VMA2 – V-type proton ATPase subunit B, Saccharomyces cerevisiae [P16140]

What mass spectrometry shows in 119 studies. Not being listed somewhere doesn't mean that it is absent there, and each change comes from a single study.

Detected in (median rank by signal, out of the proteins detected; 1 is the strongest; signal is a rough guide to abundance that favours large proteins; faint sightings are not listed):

cultured cells	no. 120 of 2800 (97 studies, middle half 83 to 160)
meiotic cells	no. 130 of 2600 (1 study)
colonies	no. 150 of 2500 (1 study)
yeast bread (Triticum aestivum with Saccharomyces cerevisiae)	no. 440 of 1400 (1 study)

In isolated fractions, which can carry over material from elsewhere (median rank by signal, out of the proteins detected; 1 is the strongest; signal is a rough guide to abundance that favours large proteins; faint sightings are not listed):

cultured cells, vacuoles	no. 6 of 1600 (4 studies, 4 to 12)
cultured cells, vacuolar membrane	no. 46 of 2600 (1 study)
cultured cells, ribosomes	no. 54 of 1900 (1 study)
cultured cells, soluble fraction	no. 90 of 2200 (4 studies, 50 to 130)
cultured cells, insoluble fraction	no. 110 of 3000 (2 studies, 95 to 120)
cultured cells, 6,000 g pellet	no. 140 of 4000 (1 study)
cultured cells, chromatin	no. 150 of 4300 (2 studies, 120 to 180)
cultured cells, nucleus	no. 160 of 3400 (2 studies, 130 to 200)
cultured cells, 12,000 g pellet	no. 180 of 3600 (1 study)
cultured cells, cytosol	no. 160 of 2600 (1 study)
cultured cells, 3,000 g pellet	no. 220 of 3900 (1 study)
cultured cells, 1,000 g pellet	no. 230 of 3900 (1 study)
cultured cells, monosome fraction F1	no. 120 of 1000 (1 study)
cultured cells, polysome fraction F2 (disomes)	no. 120 of 920 (1 study)
cultured cells, 24,000 g pellet	no. 240 of 3400 (1 study)
cultured cells, polysome fraction F4	no. 120 of 810 (1 study)
cultured cells, polysome fraction F3	no. 130 of 840 (1 study)
cultured cells, heavy polysome fraction F5	no. 140 of 680 (1 study)
cultured cells, carbonate-washed membranes	no. 350 of 2900 (1 study)
cultured cells, 78,000 g pellet	no. 360 of 2800 (1 study)
cultured cells, crude membranes	no. 420 of 3500 (1 study)
cultured cells, ER membranes, Elo3 immunoisolation	no. 340 of 2100 (1 study)
cultured cells, ER membranes, Rtn1 immunoisolation	no. 370 of 2300 (1 study)
cultured cells, pellet fraction (high molecular weight complexes)	no. 230 of 830 (1 study)
cultured cells, mitochondria	no. 470 of 2900 (4 studies, 300 to 800)

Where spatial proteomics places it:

vacuole	yeast cells

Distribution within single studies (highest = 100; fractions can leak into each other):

fractions of cultured cells: whole 100, carbonate-washed membranes 48, crude membranes 38, ER membranes, Rtn1 immunoisolation 34
fractions of cultured cells: 100 kDa filter retentate 100, 50 kDa filter retentate 60, 30 kDa filter retentate 17
fractions of cultured cells: cytosol 100, 6,000 g pellet 88, 3,000 g pellet 69, 1,000 g pellet 65, down to 78,000 g pellet 18

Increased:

Saccharomyces cerevisiae chemostat cultures at dilution rate 0.2 per hour | nitrogen limitation (C/N 30) vs carbon limitation | 2x (n=2)
Saccharomyces cerevisiae chemostat cultures at dilution rate 0.2 per hour | nitrogen limitation (C/N 50) vs carbon limitation | 2.4x (n=2)
Saccharomyces cerevisiae chemostat cultures at dilution rate 0.2 per hour | nitrogen limitation (C/N 115) vs carbon limitation | 2.6x (n=2)
Saccharomyces cerevisiae cells | 42 °C for 60 min vs 25 °C, wild type | 1.7x (n=3)
Saccharomyces cerevisiae cells | 42 °C for 60 min vs 25 °C, Hsf1-depleted Msn2/4-deleted cells | 1.6x (n=3)
Saccharomyces cerevisiae cells | 37 °C for 60 min vs 25 °C, Hsf1-depleted Msn2/4-deleted cells | 1.6x (n=3)
Saccharomyces cerevisiae anchor-away strain cells | 42 °C for 30 min vs 25 °C, Hsf1-depleted Msn2/4-deleted cells | 1.5x (n=3)

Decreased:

sucrose gradient fractions of formaldehyde-crosslinked cytoplasmic extracts from Saccharomyces cerevisiae BY4741 cells | 0.45 mM H2O2 (15 min) vs untreated, monosome fraction | 1.7x (n=4)
sucrose gradient fractions of formaldehyde-crosslinked cytoplasmic extracts from Saccharomyces cerevisiae BY4741 cells | 10 mM 3-AT (15 min) vs untreated, monosome fraction | 1.7x (n=4)

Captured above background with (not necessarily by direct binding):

anti-myc immunoprecipitates from Saccharomyces cerevisiae cells | Nhp2-myc pull-down vs control pull-down | 3.2x (n=3)
FTP affinity purifications from Saccharomyces cerevisiae cells | wild-type uS5-FTP pull-down vs FTP alone | 8.3x (n=4)
anti-V5 pull-downs of V5-Pdr3 from W303 yeast cells vs anti-V5 pull-downs from W303 yeast cells (no V5 tag control) | V5-Pdr3 pull-down vs untagged control, both under import stress | 2.1x (n=2)

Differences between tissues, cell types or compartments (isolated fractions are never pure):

high-speed sedimentation fractions of cross-linked lysate of Saccharomyces cerevisiae cells expressing Myc-tagged Tpk3 | pellet vs supernatant fraction, unstressed | 2.5x lower (n=3)
Saccharomyces cerevisiae cells expressing Elo3 bait grown in SCD complete medium | Elo3-isolated ER membranes vs whole cell lysate | 1.8x lower (n=3)
Saccharomyces cerevisiae cells expressing Rtn1 bait grown in SCD complete medium | Rtn1-isolated ER membranes vs whole cell lysate | 1.9x lower (n=3)

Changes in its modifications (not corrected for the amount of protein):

S4 phosphorylation (P16140): Saccharomyces cerevisiae BY4741 cells | starvation vs exponential growth | 3.6x lower (n=2)
S477 phosphorylation (P16140): Saccharomyces cerevisiae cells grown in SD medium | 8 days of starvation vs exponential growth, both untreated | quantified only in day 8 untreated (n=3)
S503 phosphorylation (P16140): Saccharomyces cerevisiae BY4741 cells | starvation vs exponential growth | 2.8x higher (n=2)
S511 phosphorylation (P16140): Saccharomyces cerevisiae cells grown in SD medium | PKA inhibitor vs untreated, in exponential growth | 1.8x higher (n=3)
S511 phosphorylation (P16140): Saccharomyces cerevisiae cells grown in SD medium | 8 days of starvation vs exponential growth, both untreated | 40x higher (n=3)
S511 phosphorylation (P16140): Saccharomyces cerevisiae cells grown in SD medium | heat shock vs exponential growth, both untreated | 2.1x higher (n=3)
S511 phosphorylation (P16140): Saccharomyces cerevisiae BY4741 cells | starvation vs exponential growth | 11x higher (n=2)
S515 phosphorylation (P16140): Saccharomyces cerevisiae cells grown in SD medium | 8 days of starvation vs exponential growth, both untreated | 7x higher (n=3)
S515 phosphorylation (P16140): Saccharomyces cerevisiae cells grown in SD medium | heat shock vs exponential growth, both untreated | 3x higher (n=3)
T501 phosphorylation (P16140): Saccharomyces cerevisiae cells grown in SD medium | heat shock vs exponential growth, both untreated | quantified only in exponential untreated (n=3)